Early nodulin-like protein 15 (ENODL15) in Arabidopsis thaliana

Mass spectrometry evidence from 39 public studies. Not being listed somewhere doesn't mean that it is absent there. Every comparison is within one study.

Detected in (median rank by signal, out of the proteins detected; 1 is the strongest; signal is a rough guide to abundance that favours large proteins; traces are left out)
root — rank 1100 of 7100 (4 studies, 540 to 1300)
dry seed — rank 820 of 2800 (1 study)
cultured cells — rank 1200 of 5100 (2 studies, 790 to 1700)
rosette — rank 1100 of 3800 (3 studies, 880 to 1600)
shoot — rank 1400 of 6000 (3 studies, 1000 to 2100)
embryo — rank 840 of 1900 (1 study)
leaf epidermis — rank 1200 of 3700 (1 study)
seedling — rank 1600 of 5000 (11 studies, middle half 1200 to 2400)
seed — rank 2000 of 7800 (1 study)
leaf epidermis (Arabidopsis thaliana with Fusarium graminearum) — rank 1400 of 3600 (1 study)
whole plant — rank 1700 of 4800 (4 studies, 1000 to 6200)
leaf — rank 1500 of 3400 (4 studies, 1000 to 2100)
cell suspension culture — rank 3000 of 4800 (1 study)

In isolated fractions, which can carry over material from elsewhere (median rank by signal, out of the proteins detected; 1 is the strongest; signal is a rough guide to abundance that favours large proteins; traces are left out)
seedling, culture medium — rank 34 of 140 (1 study)
seedling, heat-stable proteome — rank 190 of 650 (1 study)
cultured cells, clathrin-coated vesicles — rank 540 of 3400 (1 study)
leaf, apoplastic fluid — rank 360 of 1300 (1 study)
seed, polysomes — rank 850 of 5300 (1 study)
seed, monosomes — rank 1000 of 6300 (1 study)
root, plasma membrane — rank 960 of 4800 (1 study)

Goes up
phosphate vs phosphite, in Arabidopsis thaliana suspension cell cultures: 1.9× (n=4)
72 h vs 48 h after imbibition, in seeds of Arabidopsis thaliana Col-0: 11× (n=3)
Cvi-0 vs Col-0, imbibed seeds, monosomal fraction, in seeds of Arabidopsis thaliana accession Cvi-0 vs seeds of Arabidopsis thaliana accession Col-0: 3.7× (n=3)
48 h white light vs 0 h (etiolated), in whole seedlings of Arabidopsis thaliana Col-0 grown 3 days in the dark: 1.7× (n=3)
72 h white light vs 0 h (etiolated), in whole seedlings of Arabidopsis thaliana Col-0 grown 3 days in the dark: 1.6× (n=3)
96 h white light vs 0 h (etiolated), in whole seedlings of Arabidopsis thaliana Col-0 grown 3 days in the dark: 1.8× (n=3)
carbon starvation vs control with carbon, in Arabidopsis thaliana Col-0 plants: 1.7× (n=4)
nitrogen starvation vs control with nitrogen, in Arabidopsis thaliana Col-0 plants: 1.9× (n=4)
nitrogen starvation vs control with nitrogen, in atg7 knockout, in Arabidopsis thaliana plants: 1.6× (n=4)
nitrogen starvation vs control with nitrogen, in atg8 nine-gene mutant, in Arabidopsis thaliana plants: 1.5× (n=4)

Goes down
phosphate vs phosphate-starved, in Arabidopsis thaliana suspension cell cultures: 1.9× (n=4)
phosphite vs phosphate-starved, in Arabidopsis thaliana suspension cell cultures: 3.5× (n=4)
8 h high light vs normal light, in leaves of 5-week-old Arabidopsis thaliana Col-0 plants: 1.6× (n=4)
48 h vs 26 h after imbibition, in seeds of Arabidopsis thaliana Col-0: 2.3× (n=3)
imbibed (48 h) vs after-ripened seeds, monosomal fraction, in seeds of Arabidopsis thaliana accession Col-0: 2.8× (n=3)
150 mM NaCl for 2 days vs untreated, in Col-0, in seedlings of Arabidopsis thaliana Col-0: 4.6× (n=3)
lincomycin vs untreated, in Col-0, in 6-day-old Arabidopsis thaliana Col-0 seedlings: 1.6× (n=3)